== D7RF68 (AGTRAP-BRAF fusion protein), Homo sapiens ==

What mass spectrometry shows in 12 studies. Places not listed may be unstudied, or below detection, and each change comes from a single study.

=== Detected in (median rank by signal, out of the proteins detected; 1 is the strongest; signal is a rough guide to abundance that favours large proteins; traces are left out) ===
- gingival fibroblasts (Homo sapiens with Human alphaherpesvirus 1) | #1900 of 5200 (1 study)
- U-87 MG cells | #2300 of 7400 (1 study)
- prostate tumor orthograft (Homo sapiens with Mus musculus) | #1600 of 3100 (1 study)
- craniopharyngioma | #2200 of 5300 (1 study)
- organotypic epidermis | #2800 of 6700 (1 study)
- GAMG cells | #3100 of 7400 (1 study)
- coronary artery smooth muscle cells | #2200 of 3600 (2 studies, 1700 to 2600)
- KCNR cells | #3500 of 8700 (1 study)
- RKO cells | #3300 of 7400 (1 study)
- Mast97 cells | #3600 of 8700 (1 study)
- MAST109 cells | #3600 of 8700 (1 study)
- HaCaT cells | #3600 of 8400 (1 study)
- PC-3 cells | #3800 of 7500 (1 study)
- THP-1 cells | #3300 of 4800 (1 study)
- LM2 cells | #4700 of 7400 (1 study)
- SEM cells | #5000 of 8100 (1 study)

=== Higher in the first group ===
- triple-negative breast tumor vs matched adjacent non-tumor tissue — surgically resected breast tissue from patients with triple-negative breast cancer — 2.6-fold (n=9)